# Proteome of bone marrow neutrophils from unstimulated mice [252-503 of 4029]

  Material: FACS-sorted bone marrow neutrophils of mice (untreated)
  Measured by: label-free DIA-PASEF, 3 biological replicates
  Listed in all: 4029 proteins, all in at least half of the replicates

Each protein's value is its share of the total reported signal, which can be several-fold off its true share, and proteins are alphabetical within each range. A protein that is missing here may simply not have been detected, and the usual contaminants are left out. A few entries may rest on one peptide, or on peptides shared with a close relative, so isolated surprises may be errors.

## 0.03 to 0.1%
gene	protein
Ak2	Adenylate kinase 2, mitochondrial
Alyref	THO complex subunit 4
Aprt	Adenine phosphoribosyltransferase
Arl8b	ADP-ribosylation factor-like protein 8B
Arsb	Arylsulfatase B
Atp5pd	ATP synthase peripheral stalk subunit d, mitochondrial
Atp6v0d1	V-type proton ATPase subunit d 1
Canx	Calnexin
Cd63	CD63 antigen
Chi3l1	Chitinase-3-like protein 1
Cmpk1	UMP-CMP kinase
Cnn2	Calponin-2
Coro7	Coronin-7
Cox6a1	Cytochrome c oxidase subunit 6A1, mitochondrial
Cox6b1	Cytochrome c oxidase subunit 6B1
Cpne3	Copine-3
Ctsz	Cathepsin Z
Dars1	Aspartate--tRNA ligase, cytoplasmic
Dek	Protein DEK
Dhrs7	Dehydrogenase/reductase SDR family member 7
Dynll1	Dynein light chain 1, cytoplasmic
Eef1b	Elongation factor 1-beta
Eef1d	Elongation factor 1-delta
Ehd1	EH domain-containing protein 1
Elavl1	ELAV-like protein 1
Erp29	Endoplasmic reticulum resident protein 29
Ezr	Ezrin
Fermt3	Fermitin family homolog 3
Fgr	Tyrosine-protein kinase Fgr
Fkbp2	Peptidyl-prolyl cis-trans isomerase FKBP2
Gdi2	Rab GDP dissociation inhibitor beta
Gmfg	Glia maturation factor gamma
Got2	Aspartate aminotransferase, mitochondrial
Hcls1	Hematopoietic lineage cell-specific protein
Hdgf	Hepatoma-derived growth factor
Hexb	Beta-hexosaminidase subunit beta
Hint1	Adenosine 5'-monophosphoramidase HINT1
Hnrnpf	Heterogeneous nuclear ribonucleoprotein F
Hnrnpul2	Heterogeneous nuclear ribonucleoprotein U-like protein 2
Hsp90aa1	Heat shock protein HSP 90-alpha
Hspa9	Stress-70 protein, mitochondrial
Ifitm3	Interferon-induced transmembrane protein 3
Khsrp	Far upstream element-binding protein 2
Lamp2	Lysosome-associated membrane glycoprotein 2
Lasp1	LIM and SH3 domain protein 1
Mapk14	Mitogen-activated protein kinase 14
Mdh1	Malate dehydrogenase, cytoplasmic
Mgst1	Microsomal glutathione S-transferase 1
Mlec	Malectin
Mtpn	Myotrophin
Nap1l4	Nucleosome assembly protein 1-like 4
Napsa	Napsin-A
Ncf4	Neutrophil cytosol factor 4
Ncl	Nucleolin
Nme2	Nucleoside diphosphate kinase B
Park7	Parkinson disease protein 7 homolog
Pebp1	Phosphatidylethanolamine-binding protein 1
Plec	Plectin
Ppib	Peptidyl-prolyl cis-trans isomerase B
Pram1	PML-RARA-regulated adapter molecule 1
Prkcsh	Glucosidase 2 subunit beta
Psmc3	26S proteasome regulatory subunit 6A
Pxn	Paxillin
Rab11b	Ras-related protein Rab-11B
Rab3a	Ras-related protein Rab-3A
Rab44	Ras-related protein Rab-44
Rab6a	Ras-related protein Rab-6A
Rac1	Ras-related C3 botulinum toxin substrate 1
Rap1a	Ras-related protein Rap-1A
Rbbp7	Histone-binding protein RBBP7
Rpl11	Large ribosomal subunit protein uL5
Rpl12	Large ribosomal subunit protein uL11
Rpl22	Large ribosomal subunit protein eL22
Rpl27a	Large ribosomal subunit protein uL15
Rpl31	Large ribosomal subunit protein eL31
Rplp1	Large ribosomal subunit protein P1
Rpn1	Dolichyl-diphosphooligosaccharide--protein glycosyltransferase subunit 1
Rps11	Small ribosomal subunit protein uS17
Rps16	Small ribosomal subunit protein uS9
Rps18	Small ribosomal subunit protein uS13
Rps21	Small ribosomal subunit protein eS21
Rps3	Small ribosomal subunit protein uS3
Rps6ka1	Ribosomal protein S6 kinase alpha-1
S100a6	Protein S100-A6
Sar1b	Small COPII coat GTPase SAR1B
Scp2	Sterol carrier protein 2
Set	Protein SET
Skap2	Src kinase-associated phosphoprotein 2
Slc25a5	ADP/ATP translocase 2
Snrpb/Snrpn	Small nuclear ribonucleoprotein-associated protein B
Sptan1	Spectrin alpha chain, non-erythrocytic 1
Srsf2	Serine/arginine-rich splicing factor 2
Stip1	Stress-induced-phosphoprotein 1
Syncrip	Heterogeneous nuclear ribonucleoprotein Q
Tardbp	TAR DNA-binding protein 43
Tmed9	Transmembrane emp24 domain-containing protein 9
Tmem43	Transmembrane protein 43
Tmod3	Tropomodulin-3
Tmpo	Lamina-associated polypeptide 2, isoforms alpha/zeta
Uba1	Ubiquitin-like modifier-activating enzyme 1
Vamp8	Vesicle-associated membrane protein 8
Vat1	Synaptic vesicle membrane protein VAT-1 homolog
Vdac3	Non-selective voltage-gated ion channel VDAC3

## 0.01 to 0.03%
gene_name	protein
Aco2	Aconitate hydratase, mitochondrial
Acot7	Cytosolic acyl coenzyme A thioester hydrolase
Acyp1	Acylphosphatase-1
Adgre5	Adhesion G protein-coupled receptor E5
Adk	Adenosine kinase
Adss1	Adenylosuccinate synthetase isozyme 1
Apobr	Apolipoprotein B receptor
Arhgap1	Rho GTPase-activating protein 1
Arhgef1	Rho guanine nucleotide exchange factor 1
Atg3	Ubiquitin-like-conjugating enzyme ATG3
Atp2a3	Sarcoplasmic/endoplasmic reticulum calcium ATPase 3
Atp6v1a	V-type proton ATPase catalytic subunit A
Atp6v1b2	V-type proton ATPase subunit B, brain isoform
Atp6v1e1	V-type proton ATPase subunit E 1
Capn1	Calpain-1 catalytic subunit
Cct3	T-complex protein 1 subunit gamma
Cct8	T-complex protein 1 subunit theta
Cd47	Leukocyte surface antigen CD47
Cdc42	Cell division control protein 42 homolog
Celf2	CUGBP Elav-like family member 2
Cept1	Choline/ethanolaminephosphotransferase 1
Ckap4	Cytoskeleton-associated protein 4
Clta	Clathrin light chain A
Cmpk2	UMP-CMP kinase 2, mitochondrial
Cope	Coatomer subunit epsilon
Coro1b	Coronin-1B
Cox7a2	Cytochrome c oxidase subunit 7A2, mitochondrial
Crispld2	Cysteine-rich secretory protein LCCL domain-containing 2
Cst3	Cystatin-C
Cyba	Cytochrome b-245 light chain
Cyrib	CYFIP-related Rac1 interactor B
Dazap1	DAZ-associated protein 1
Dbnl	Drebrin-like protein
Ddost	Dolichyl-diphosphooligosaccharide--protein glycosyltransferase 48 kDa subunit
Ddx3x	ATP-dependent RNA helicase DDX3X
Dhx9	ATP-dependent RNA helicase A
Dok3	Docking protein 3
Eef1g	Elongation factor 1-gamma
Elmo1	Engulfment and cell motility protein 1
Emb	Embigin
Ero1a	ERO1-like protein alpha
Fam107b	Protein FAM107B
Fcer1g	High affinity immunoglobulin epsilon receptor subunit gamma
Flii	Protein flightless-1 homolog
Flot2	Flotillin-2
Fmnl1	Formin-like protein 1
Fmo5	Flavin-containing monooxygenase 5
Ganab	Neutral alpha-glucosidase AB
Glipr2	Golgi-associated plant pathogenesis-related protein 1
Gnai3	Guanine nucleotide-binding protein G(i) subunit alpha-3
Gnaq	Guanine nucleotide-binding protein G(q) subunit alpha
Grb2	Growth factor receptor-bound protein 2
Gsto1	Glutathione S-transferase omega-1
Gyg1	Glycogenin-1
Hck	Tyrosine-protein kinase HCK
Hdac1	Histone deacetylase 1
Hexa	Beta-hexosaminidase subunit alpha
Hk3	Hexokinase-3
Hmox2	Heme oxygenase 2
Hnrnpa0	Heterogeneous nuclear ribonucleoprotein A0
Hnrnph2	Heterogeneous nuclear ribonucleoprotein H2
Hnrnpul1	Heterogeneous nuclear ribonucleoprotein U-like protein 1
Hsd17b11	Estradiol 17-beta-dehydrogenase 11
Kctd12	BTB/POZ domain-containing protein KCTD12
Khdrbs1	KH domain-containing, RNA-binding, signal transduction-associated protein 1
Krt8	Keratin, type II cytoskeletal 8
Lims1	LIM and senescent cell antigen-like-containing domain protein 1
Lrrc59	Leucine-rich repeat-containing protein 59
Matr3	Matrin-3
Me2	NAD-dependent malic enzyme, mitochondrial
Myo1f	Unconventional myosin-If
Naca	Nascent polypeptide-associated complex subunit alpha, muscle-specific form
Nsf	Vesicle-fusing ATPase
Olfml2b	Olfactomedin-like protein 2B
Orm1	Alpha-1-acid glycoprotein 1
Otub1	Ubiquitin thioesterase OTUB1
P10404	MLV-related proviral Env polyprotein
Pag1	Phosphoprotein associated with glycosphingolipid-enriched microdomains 1
Pak2	Serine/threonine-protein kinase PAK 2
Pdha1	Pyruvate dehydrogenase E1 component subunit alpha, somatic form, mitochondrial
Pdia6	Protein disulfide-isomerase A6
Pgls	6-phosphogluconolactonase
Phf5a	PHD finger-like domain-containing protein 5A
Pi16	Peptidase inhibitor 16
Pilra	Paired immunoglobulin-like type 2 receptor alpha
Pnkp	Bifunctional polynucleotide phosphatase/kinase
Ppp2r1a	Serine/threonine-protein phosphatase 2A 65 kDa regulatory subunit A alpha isoform
Ppp3ca	Protein phosphatase 3 catalytic subunit alpha
Prg2	Bone marrow proteoglycan
Psma1	Proteasome subunit alpha type-1
Psma6	Proteasome subunit alpha type-6
Psma7	Proteasome subunit alpha type-7
Ptbp1	Polypyrimidine tract-binding protein 1
Ptbp3	Polypyrimidine tract-binding protein 3
Ptgs1	Prostaglandin G/H synthase 1
Ptprj	Receptor-type tyrosine-protein phosphatase eta
Rab1a	Ras-related protein Rab-1A
Rab27a	Ras-related protein Rab-27A
Rab2a	Ras-related protein Rab-2A
Rack1	Small ribosomal subunit protein RACK1
Ranbp1	Ran-specific GTPase-activating protein
Rbbp4	Histone-binding protein RBBP4
Rbm8a	RNA-binding protein 8A
Rbmxl1/Rbmx	RNA binding motif protein, X-linked-like-1
Rcc2	Protein RCC2
Rpl10a	Large ribosomal subunit protein uL1
Rpl14	Large ribosomal subunit protein eL14
Rpl17	Large ribosomal subunit protein uL22
Rpl18	Large ribosomal subunit protein eL18
Rpl18a	Large ribosomal subunit protein eL20
Rpl27	Large ribosomal subunit protein eL27
Rpl3	Large ribosomal subunit protein uL3
Rpl36	Large ribosomal subunit protein eL36
Rpl5	Large ribosomal subunit protein uL18
Rpl6	Large ribosomal subunit protein eL6
Rpl7a	Large ribosomal subunit protein eL8
Rpl8	Large ribosomal subunit protein uL2
Rplp0	Large ribosomal subunit protein uL10
Rps14	Small ribosomal subunit protein uS11
Rps15a	Small ribosomal subunit protein uS8
Rps20	Small ribosomal subunit protein uS10
Serpina1d	Alpha-1-antitrypsin 1-4
Snrnp70	U1 small nuclear ribonucleoprotein 70 kDa
Snrpe	Small nuclear ribonucleoprotein E
Snrpf	Small nuclear ribonucleoprotein F
Sp100	Nuclear autoantigen Sp-100
Spcs2	Signal peptidase complex subunit 2
Sptbn1	Spectrin beta chain, non-erythrocytic 1
Sqor	Sulfide:quinone oxidoreductase, mitochondrial
Srsf7	Serine/arginine-rich splicing factor 7
Stk4	Serine/threonine-protein kinase 4
Stom	Stomatin
Stx7	Syntaxin-7
Sumo2	Small ubiquitin-related modifier 2
Tcp1	T-complex protein 1 subunit alpha
Tecr	Very-long-chain enoyl-CoA reductase
Tf	Serotransferrin
Trim28	Transcription intermediary factor 1-beta
Twf2	Twinfilin-2
U2af2	Splicing factor U2AF 65 kDa subunit
Uap1l1	UDP-N-acetylhexosamine pyrophosphorylase-like protein 1
Ube2l3	Ubiquitin-conjugating enzyme E2 L3
Ube2n	Ubiquitin-conjugating enzyme E2 N
Unc119	Protein unc-119 homolog A
Uqcrc1	Cytochrome b-c1 complex subunit 1, mitochondrial
Usp5	Ubiquitin carboxyl-terminal hydrolase 5
Vps35	Vacuolar protein sorting-associated protein 35
Wfdc21	Protein Wfdc21
Ywhag	14-3-3 protein gamma